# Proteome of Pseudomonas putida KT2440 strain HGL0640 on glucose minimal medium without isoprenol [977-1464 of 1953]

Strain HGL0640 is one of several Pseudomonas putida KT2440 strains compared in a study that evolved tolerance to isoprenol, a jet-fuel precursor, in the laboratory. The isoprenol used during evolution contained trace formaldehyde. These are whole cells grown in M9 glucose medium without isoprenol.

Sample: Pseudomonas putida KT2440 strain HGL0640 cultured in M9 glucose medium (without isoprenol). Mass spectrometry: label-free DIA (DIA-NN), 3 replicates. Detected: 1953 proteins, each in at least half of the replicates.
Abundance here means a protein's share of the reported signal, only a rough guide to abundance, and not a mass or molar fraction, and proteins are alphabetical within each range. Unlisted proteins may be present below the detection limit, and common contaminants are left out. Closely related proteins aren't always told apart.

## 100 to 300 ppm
gene name	protein
aroE	Shikimate dehydrogenase (NADP(+))
aroH	Phospho-2-dehydro-3-deoxyheptonate aldolase
bioB	Biotin synthase
ccmF	Holocytochrome c synthetase
ccoN-II	cytochrome-c oxidase
cheR2	Chemotaxis protein methyltransferase Cher2
csdA	Probable cysteine desulfurase
cumA	Multicopper oxidase
dapE	Succinyl-diaminopimelate desuccinylase
fadH	2,4-dienoyl-CoA reductase
fkpB	Peptidyl-prolyl cis-trans isomerase
fliA	RNA polymerase sigma factor FliA
fliM	Flagellar motor switch protein FliM
glgX	Glycogen debranching enzyme
gltL	Glutamate / aspartate ABC transporter-ATP binding subunit
had	(S)-2-haloacid dehalogenase
hisF	Imidazole glycerol phosphate synthase subunit HisF
ibpA	Small heat shock protein IbpA
livF-II	High-affinity branched-chain amino acid transport ATP-binding protein
metXS	Homoserine O-succinyltransferase
moaC	Cyclic pyranopterin monophosphate synthase
msbA	ATP-dependent lipid A-core flippase
mscL	Large-conductance mechanosensitive channel
nadK	NAD kinase
nudE	ADP-sugar pyrophosphorylase
nudJ	Phosphatase NudJ
nuoH	NADH-quinone oxidoreductase subunit H
opdP	Glycine-glutamate dipeptide porin
pitB	Phosphate transporter
ppc	Phosphoenolpyruvate carboxylase
PP_0541	Acetyltransferase, GNAT family
PP_0914	cyclic-guanylate-specific phosphodiesterase
PP_1143	3-hydroxyisobutyrate dehydrogenase family protein
PP_1190	DUF1456 family protein
PP_1372	AAA+ ATPase domain-containing protein
PP_1821	Glutathione S-transferase family protein
PP_1901	UPF0434 protein PP_1901
PP_2105	DUF883 domain-containing protein
PP_2129	MOSC domain-containing protein
PP_2144	Transcriptional regulator, TetR family
PP_2189	DUF883 domain-containing protein
PP_2277	Uncharacterized protein
PP_2533	D-isomer specific 2-hydroxyacid dehydrogenase family protein
PP_2663	GfdT protein
PP_2950	Nuclear transport factor 2 family protein
PP_3089	Type VI secretion system effector, Hcp1 family
PP_3232	Acetyltransferase, GNAT family
PP_3504	DUF1652 domain-containing protein
PP_3546	histidine kinase
PP_3603	Transcriptional regulator, GntR family
PP_3720	NAD(P)H quinone oxidoreductase
PP_3988	ATP-binding protein
PP_4393	Chemotaxis protein
PP_4476	Topoisomerase II
PP_4594	Cystathionine gamma-synthase
PP_4642	Cyclic diguanosine monophosphate-binding protein
PP_4692	Aminotransferase
PP_4871	Cytokinin riboside 5'-monophosphate phosphoribohydrolase
PP_4910	Histidine kinase
PP_5113	Predicted Zn-dependent peptidases
PP_5114	Ribosomal RNA small subunit methyltransferase D
rhlB	ATP-dependent RNA helicase RhlB
rlmL	Ribosomal RNA large subunit methyltransferase K/L
rmd	Oxidoreductase Rmd
sad-I	NAD+-dependent succinate semialdehyde dehydrogenase
selA	L-seryl-tRNA(Sec) selenium transferase
slyD	Peptidyl-prolyl cis-trans isomerase
tauD	Alpha-ketoglutarate-dependent taurine dioxygenase
ttcA	tRNA-cytidine(32) 2-sulfurtransferase
ttgB	Probable efflux pump membrane transporter TtgB
ubiF	
ubiK	Ubiquinone biosynthesis accessory factor UbiK
wrbA	
xanA	
yadG	ABC transporter-ATP binding subunit
yciH	Translation-related factor
ygaU	Potassium binding protein Kbp

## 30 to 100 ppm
gene name	protein
actP-I	Cation/acetate symporter ActP
adh	
agmR	Glycerol metabolism activator
aguA	Agmatine deiminase
aldA	Aldehyde dehydrogenase
alr	Broad specificity amino-acid racemase
amaB	aldehyde dehydrogenase (NAD(+))
anmK	Anhydro-N-acetylmuramic acid kinase
apt	Adenine phosphoribosyltransferase
arcD	
argE	Acetylornithine deacetylase
aroK	Shikimate kinase
aroQ1	3-dehydroquinate dehydratase 1
astA-II	Arginine N-succinyltransferase, subunit alpha
betA	Oxygen-dependent choline dehydrogenase
betB	Betaine aldehyde dehydrogenase
bfr-I	Bacterioferritin
bglX	Periplasmic beta-glucosidase
bkdR	Bkd operon transcriptional regulator
bolA	DNA-binding transcriptional dual regulator
cadA-II	P-type Cu(+) transporter
cbcV	Choline / betaine / carnitine ABC transporter-ATP binding subunit
ccmE	Cytochrome c-type biogenesis protein CcmE
cioA	Ubiquinol oxidase subunit I, cyanide insensitive
cmaX	CmaX protein
cmoA	Carboxy-S-adenosyl-L-methionine synthase
cmoB	tRNA U34 carboxymethyltransferase
cmoM	tRNA 5-carboxymethoxyuridine methyltransferase
cmpX	Small-conductance mechanosensitive channel
coaE	Dephospho-CoA kinase
cobI	Precorrin-2 C(20)-methyltransferase
cobJ	Precorrin-3B C17-methyltransferase
cobO	Corrinoid adenosyltransferase
colR	DNA-binding response regulator
csoR	Repressor of copper utilisation proteins
cspA-I	Major cold shock protein
cti	Esterified fatty acid cis/trans isomerase
curA	NADPH-dependent curcumin/dihydrocurcumin reductase
cyaY	Iron-sulfur cluster assembly protein CyaY
cysE	serine O-acetyltransferase
cysQ	3'(2'),5'-bisphosphate nucleotidase CysQ
dadA2	D-amino acid dehydrogenase 2
dadX	Alanine racemase, catabolic
dbpA	ATP-dependent RNA helicase, specific for 23S rRNA
dctA	C4-dicarboxylate transport protein
dctD-I	HTH-type transcriptional regulatory protein TyrR
dnaB	Replicative DNA helicase
dpkA	Delta(1)-pyrroline-2-carboxylate/Delta(1)-piperideine-2-carboxylate reductase
dsbE	
dsrE	
dusA	tRNA-dihydrouridine(20/20a) synthase
dut	Deoxyuridine 5'-triphosphate nucleotidohydrolase
dxr	1-deoxy-D-xylulose 5-phosphate reductoisomerase
eco	Ecotin
engB	Probable GTP-binding protein EngB
epd	Erythrose-4-phosphate dehydrogenase
estB	Carboxylesterase 2
estC	Carboxylesterase
eutB	Ethanolamine ammonia-lyase large subunit
eutC	Ethanolamine ammonia-lyase small subunit
fadE	Acyl-coenzyme A dehydrogenase
fdhE	Protein FdhE homolog
fdoH	Formate dehydrogenase iron-sulfur subunit
flgE	Flagellar hook protein FlgE
fliD	Flagellar hook-associated protein 2
fliG	Flagellar motor switch protein FliG
fliL	Flagellar protein FliL
folB	7,8-dihydroneopterin aldolase
folC	Dihydrofolate synthase/folylpolyglutamate synthase
folM	Dihydromonapterin reductase
ftsE	Cell division ATP-binding protein FtsE
ftsI	Peptidoglycan D,D-transpeptidase FtsI
ftsK	DNA translocase FtsK
ftsX	Cell division protein FtsX
gacA	
gatC	Aspartyl/glutamyl-tRNA(Asn/Gln) amidotransferase subunit C
gcvH1	Glycine cleavage system H protein 1
ggt	Glutathione hydrolase proenzyme
glgE	Alpha-1,4-glucan:maltose-1-phosphate maltosyltransferase
glnD	Bifunctional uridylyltransferase/uridylyl-removing enzyme
gloB	Hydroxyacylglutathione hydrolase
glpK	Glycerol kinase
glpR	DNA-binding transcriptional repressor-GlpR-glycerol-3-phosphate
gltJ	Glutamate / aspartate ABC transporter-permease subunit
gltK	Glutamate/aspartate import permease protein GltK
gmhA	Phosphoheptose isomerase
gstB	Glutathione S-transferase reducing arsenate to arsenite
hda	Regulator of DnaA that prevents premature reinitiation of DNA replication
hemO	Heme oxygenase
hflX	GTPase HflX
hisI	Phosphoribosyl-AMP cyclohydrolase
hmgB	fumarylacetoacetase
hpd	4-hydroxyphenylpyruvate dioxygenase
hsdS	Type I restriction-modification system, S subunit
htpX	Protease HtpX
hutC	Histidine utilization repressor
iscA	Iron-binding protein IscA
iscR	DNA-binding transcriptional dual regulator 2Fe-2S cluster IscR
iscX	Donor of Fe2+ and regulator of cysteine desulfurase activity
ispA	Farnesyl diphosphate synthase
kdsA1	2-dehydro-3-deoxyphosphooctonate aldolase 1
kdtA	
lnt	Apolipoprotein N-acyltransferase
lolD	Lipoprotein-releasing system ATP-binding protein LolD
lptC	Lipopolysaccharide export system protein LptC
lpxA	Acyl-[acyl-carrier-protein]--UDP-N-acetylglucosamine O-acyltransferase
lpxB	Lipid-A-disaccharide synthase
lpxD	UDP-3-O-acylglucosamine N-acyltransferase
lrp	Leucine-responsive regulatory protein
maf-2	7-methyl-GTP pyrophosphatase
mazG	Nucleoside triphosphate pyrophosphohydrolase
mcpA	Methyl-accepting chemotaxis protein McpA
mcpP	Methyl-accepting chemotaxis protein McpP
mcpS	Methyl-accepting chemotaxis protein McpS
metN1	Methionine import ATP-binding protein MetN 1
metR-I	HTH-type transcriptional regulator MetR
mexF	Efflux pump membrane transporter
miaA	tRNA dimethylallyltransferase
minC	Probable septum site-determining protein MinC
mioC	
mnmE	tRNA modification GTPase MnmE
moeB	Molybdopterin-synthase adenylyltransferase
motA	Flagellar motor rotation protein
motB	Flagellar motor rotation protein
mrcB	Penicillin-binding protein 1B
msrC	Free methionine-(R)-sulfoxide reductase
murB	UDP-N-acetylenolpyruvoylglucosamine reductase
murG	UDP-N-acetylglucosamine--N-acetylmuramyl-(pentapeptide) pyrophosphoryl-undecaprenol N-acetylglucosamine transferase
murU	N-acetylmuramate alpha-1-phosphate uridylyltransferase
mutL	DNA mismatch repair protein MutL
nadA	Quinolinate synthase
nfuA	Fe/S biogenesis protein NfuA
nlpD	
nnrD	ADP-dependent (S)-NAD(P)H-hydrate dehydratase
ntrC	
nudL	NUDIX hydrolase with low 3-phosphohydroxypyruvate phosphatase activity
nuoA	NADH-quinone oxidoreductase subunit A
nuoM	NADH-quinone oxidoreductase subunit M
opgH	Glucans biosynthesis glucosyltransferase H
orn	Oligoribonuclease
paxB	Toxin secretion ATP-binding protein
pcaB	3-carboxy-cis,cis-muconate cycloisomerase
pcaJ	3-oxoadipate CoA-transferase subunit B
pdxA	4-hydroxythreonine-4-phosphate dehydrogenase
pdxB	Erythronate-4-phosphate dehydrogenase
phoU	Phosphate-specific transport system accessory protein PhoU
plsB	Glycerol-3-phosphate acyltransferase
pncB	Nicotinate phosphoribosyltransferase
pntB	NAD(P) transhydrogenase subunit beta
potA	Spermidine/putrescine import ATP-binding protein PotA
potF-II	Putrescine-binding periplasmic protein
pprA	
PP_0002	Uncharacterized protein PP_0002
PP_0019	Uncharacterized protein
PP_0020	Uncharacterized protein
PP_0085	DUF883 domain-containing protein
PP_0086	Dodecin flavoprotein
PP_0088	Luciferase-like monooxygenase
PP_0094	5'-nucleotidase
PP_0111	Electron transport protein SCO1/SenC
PP_0120	High-affinity zinc uptake system protein ZnuA
PP_0122	DUF2782 domain-containing protein
PP_0140	Mce/MlaD domain-containing protein
PP_0153	YjiS-like domain-containing protein
PP_0202	CBS domain-containing protein
PP_0228	serine O-acetyltransferase
PP_0241	Transporter
PP_0242	Transcriptional regulator, TetR family
PP_0285	Probable Fe(2+)-trafficking protein
PP_0288	Oxalate/formate antiporter
PP_0299	Uncharacterized protein
PP_0318	DUF904 domain-containing protein
PP_0346	Heptose kinase WapQ
PP_0350	Metal-pseudopaline receptor CntO
PP_0408	Hydrolase or acyltransferase
PP_0430	Uncharacterized protein
PP_0500	dTDP-4-dehydrorhamnose reductase
PP_0501	NAD-dependent epimerase/dehydratase family protein
PP_0512	Lipoprotein
PP_0563	diguanylate cyclase
PP_0576	Lipoprotein
PP_0637	Transposase
PP_0657	Amino acid ABC transporter, periplasmic amino acid-binding protein
PP_0694	Chromosome partitioning protein
PP_0695	Uncharacterized protein
PP_0707	Membrane protein
PP_0725	Conserved hypothetical TPR repeat protein
PP_0738	Short-chain dehydrogenase
PP_0742	Renalase
PP_0747	Hypoxanthine-guanine phosphoribosyltransferase
PP_0756	Phospholipid/glycerol acyltransferase domain-containing protein
PP_0769	histidine kinase
PP_0804	Protein secretion ABC efflux system, permease and ATP-binding protein
PP_0858	Methionine/glutamine aminotransferase
PP_0859	Omega-amidase YafV
PP_0891	Lipid/polyisoprenoid-binding YceI-like domain-containing protein
PP_0893	ThiJ/PfpI family protein
PP_0908	DUF1513 domain-containing protein
PP_0925	Acyl-CoA dehydrogenase
PP_0971	SnoaL-like domain-containing protein
PP_0982	Lipopolysaccharide export system permease protein LptF
PP_1013	histidine kinase
PP_1056	Iron-chelator utilization protein
PP_1057	Transcriptional regulator, PadR family
PP_1060	Glutamate synthase, large subunit
PP_1062	MutT/nudix family protein
PP_1087	Outer membrane protein, OmpA family
PP_1104	AotO-related protein
PP_1135	Uncharacterized protein
PP_1142	DUF2288 domain-containing protein
PP_1184	Dienelactone hydrolase family protein
PP_1204	Lipoprotein
PP_1214	Probable transcriptional regulatory protein PP_1214
PP_1230	DUF945 domain-containing protein
PP_1353	Small-conductance mechanosensitive channel
PP_1389	Oxaloacetate decarboxylase
PP_1392	NAD-binding protein
PP_1397	Uncharacterized protein
PP_1406	DUF4917 domain-containing protein
PP_1418	Tricarboxylate transport protein TctC
PP_1475	CAIB/BAIF family protein
PP_1494	diguanylate cyclase
PP_1502	OmpA family protein
PP_1519	Lipoprotein
PP_1549	Transcriptional regulator, Cro/CI family
PP_1585	Antidote protein
PP_1633	Quorum-sensing-regulated virulence factor
PP_1666	DUF2066 domain-containing protein
PP_1717	Uncharacterized protein
PP_1738	Serine/threonine protein kinase
PP_1794	DUF4214 domain-containing protein
PP_1795	Uncharacterized protein
PP_1806	Arabinose 5-phosphate isomerase
PP_1824	Smr domain protein
PP_1832	Oxidase
PP_1865	Transposase
PP_1898	MotA/TolQ/ExbB proton channel family protein
PP_1964	dGMP, dTMP, dhydroxyCMP kinase
PP_1970	Lipoprotein
PP_2013	Calcineurin-like phosphoesterase domain-containing protein
PP_2016	DUF2797 domain-containing protein
PP_2053	DUF3144 domain-containing protein
PP_2111	Aerotaxis receptor
PP_2121	Lipoprotein
PP_2130	Soluble lytic transglycosylase
PP_2138	DUF1653 domain-containing protein
PP_2140	PasA protein
PP_2165	Response regulator
PP_2166	Anti-anti-sigma factor
PP_2190	Uncharacterized protein
PP_2213	Acyl-CoA synthetase
PP_2223	Uncharacterized protein
PP_2238	Metallopeptidase
PP_2323	N-acetyltransferase domain-containing protein
PP_2379	Cytochrome oxidase biogenesis protein
PP_2449	SPOR domain-containing protein
PP_2474	Glutathione S-transferase family protein
PP_2550	Probable transcriptional regulatory protein PP_2550
PP_2583	Acetyltransferase, GNAT family
PP_2601	Transcriptional regulator, IclR family
PP_2666	Rhodanese domain-containing protein
PP_2669	Outer membrane protein
PP_2678	Hydrolase
PP_2806	Transcriptional regulator, TetR family
PP_3067	PIN like domain-containing protein
PP_3106	Uncharacterized protein
PP_3128	non-specific protein-tyrosine kinase
PP_3148	Glutamine synthetase
PP_3404	AB hydrolase-1 domain-containing protein
PP_3431	ThiJ/PfpI family protein
PP_3506	Magnesium chelatase, subunit ChII
PP_3527	Transcriptional regulator, TetR family
PP_3602	2,5-dioxovalerate dehydrogenase
PP_3622	Isoquinoline 1-oxidoreductase, beta subunit
PP_3644	Monooxygenase subunit
PP_3691	DNA helicase-related protein
PP_3699	Uncharacterized protein
PP_3706	ATP-grasp fold RimK-type domain-containing protein
PP_3707	DUF6602 domain-containing protein
PP_3761	histidine kinase
PP_3765	H-NS family protein MvaT
PP_3806	Hydrolase, isochorismatase family
PP_3825	DUF1883 domain-containing protein
PP_3896	Transcriptional regulator, Cro/CI family
PP_3989	DNA (cytosine-5-)-methyltransferase
PP_3997	Glycosyl transferase
PP_4054	DUF2934 domain-containing protein
PP_4063	Long-chain-fatty-acid-CoA ligase
PP_4151	Excisionase domain protein
PP_4154	Class 3 aminotransferase
PP_4277	Transcriptional regulator, GntR family
PP_4293	Nucleoside-specific outer membrane channel protein Tsx
PP_4313	Peptidyl-prolyl cis-trans isomerase
PP_4316	D-isomer specific 2-hydroxyacid dehydrogenase family protein
PP_4319	Lipoprotein
PP_4377	Flagellin FlaG
PP_4396	Flagellar biosynthesis protein FlgN
PP_4460	Transcriptional regulator, LysR family
PP_4563	S1 motif domain-containing protein
PP_4570	Aspartyl/asparaginy/proline hydroxylase domain-containing protein
PP_4583	Peptidase
PP_4748	Amino acid ABC transporter, periplasmic amino acid-binding protein
PP_4770	DUF2076 domain-containing protein
PP_4817	MaoC domain protein
PP_4849	DnaK protein
PP_4888	Methyl-accepting chemotaxis transducer
PP_4906	HDOD domain-containing protein
PP_4921	Transporter, NCS1 nucleoside transporter family
PP_4923	Outer membrane efflux protein
PP_4932	D-arabinose 1-dehydrogenase
PP_4939	Glycosyltransferase family 2 protein
PP_4943	Glycosyl transferase
PP_4949	Peptidase, TldD/PmbA family
PP_4971	Membrane-bound lytic murein transglycosylase A
PP_5002	Gamma-butyrobetaine hydroxylase-like N-terminal domain-containing protein
PP_5039	DUF924 domain-containing protein
PP_5090	Cell division protein
PP_5094	Pyridoxal phosphate homeostasis protein
PP_5100	dITP/XTP pyrophosphatase
PP_5144	NRDE family protein
PP_5252	Amidohydrolase 3 domain-containing protein
PP_5273	Oxidoreductase
PP_5279	(S)-ureidoglycine aminohydrolase cupin domain-containing protein
PP_5305	Epimerase/dehydratase-related protein
PP_5319	Lipoprotein
PP_5331	Long-chain acyl-CoA thioester hydrolase
PP_5365	Fatty acid methyltransferase
PP_5377	Metal-binding protein
PP_5393	Metal-binding chaperone
prfA	Peptide chain release factor 1
prmA	Ribosomal protein L11 methyltransferase
prmB	Ribosomal protein uL3 glutamine methyltransferase
prmC	Release factor glutamine methyltransferase
psd	Phosphatidylserine decarboxylase proenzyme
pstS	
pth	Peptidyl-tRNA hydrolase
purN	Phosphoribosylglycinamide formyltransferase
puuB	Gamma-glutamylputrescine oxidase
puuD	Uricase/urate oxidase
pxpA2	5-oxoprolinase subunit A 2
queC	7-cyano-7-deazaguanine synthase
queD	6-carboxy-5,6,7,8-tetrahydropterin synthase
quiC1	3-dehydroshikimate dehydratase
radA	DNA repair protein RadA
rbsD	D-ribose pyranase
recG	ATP-dependent DNA helicase RecG
recN	DNA repair protein RecN
recQ	DNA helicase RecQ
ribD	Riboflavin biosynthesis protein RibD
ribE	Riboflavin synthase
ribF	Riboflavin biosynthesis protein
rimM	Ribosome maturation factor RimM
rlmB	23S rRNA (guanosine-2'-O-)-methyltransferase RlmB
rlmE	Ribosomal RNA large subunit methyltransferase E
rlmJ	Ribosomal RNA large subunit methyltransferase J
rmlD	
rnc	Ribonuclease 3
rnd	Ribonuclease D
rnk	Regulator of nucleotide diphosphokinase
rnt	Ribonuclease T
rph	Ribonuclease PH
rsgA	Small ribosomal subunit biogenesis GTPase RsgA
rsmA	Ribosomal RNA small subunit methyltransferase A
rsmC	Ribosomal RNA small subunit methyltransferase C
rsmJ	Ribosomal RNA small subunit methyltransferase J
rubB	
sbcB	Exodeoxyribonuclease I
sbcC	Nuclease SbcCD subunit C
sbcD	Nuclease SbcCD subunit D
sctS	Sulfur compound ABC transporter-permease subunit
sdhE	FAD assembly factor SdhE
secF	Protein-export membrane protein SecF
selB	Selenocysteyl-tRNA-specific translation elongation factor
selD	Selenide, water dikinase
selU	tRNA 2-selenouridine synthase
smpB	SsrA-binding protein
sodA	Superoxide dismutase
sohB	Inner membrane peptidase
sspA	Stringent starvation protein A
sspB	ClpXP protease specificity-enhancing factor
surE	5'-nucleotidase SurE
tam	Trans-aconitate methyltransferase
tauA	Taurine ABC transporter periplasmic binding subunit
thiI	tRNA sulfurtransferase
tolR	Tol-Pal system protein TolR
tonB	Protein TonB
trkA	Trk system potassium uptake protein TrkA
trmJ	tRNA (cytidine/uridine-2'-O-)-methyltransferase TrmJ
truD	tRNA pseudouridine synthase D
tsaD	tRNA N6-adenosine threonylcarbamoyltransferase
ttg2F	BolA family protein
ttgC	Probable efflux pump outer membrane protein TtgC
ubiH	2-octaprenyl-6-methoxyphenyl hydroxylase
ubiJ	Ubiquinone biosynthesis accessory factor UbiJ
waaF	lipopolysaccharide heptosyltransferase II
waaP	Lipopolysaccharide core heptose(I) kinase
xdhB	Xanthine dehydrogenase subunit XdhB
xseB	Exodeoxyribonuclease 7 small subunit
ybaK	Cys-tRNA(Pro)/Cys-tRNA(Cys) deacylase
ybiT	Probable ATP-binding protein YbiT
yciO	Maturation enzyme
ydcP	Peptidase
yeaE	Methylglyoxal reductase
yegH	Transporter
yfcH	Conserved protein with NAD(P)-binding Rossmann-fold domain
yfiH	Purine nucleoside phosphorylase
yhfA	OsmC family protein
yhiI	Translation-related protein
yqhD	Alcohol dehydrogenase, NAD(P)-dependent
yrpB	Nitronate monooxygenase
zwf	Glucose-6-phosphate 1-dehydrogenase